BCAP31 (B-cell receptor-associated protein 31) in Equus caballus

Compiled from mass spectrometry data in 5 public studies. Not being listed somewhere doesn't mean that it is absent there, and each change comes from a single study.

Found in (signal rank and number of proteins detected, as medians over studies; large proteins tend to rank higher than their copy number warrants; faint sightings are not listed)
  left ventricle  no. 520 of 4500 (1 study)
  right atrium  no. 580 of 4800 (1 study)
  right ventricle  no. 580 of 4600 (1 study)
  myofibroblasts  no. 960 of 3200 (1 study)
  left atrium  no. 1000 of 3500 (2 studies, 620 to 1400)
  endometrium  no. 1100 of 2000 (1 study)
  articular cartilage  no. 1500 of 3000 (1 study)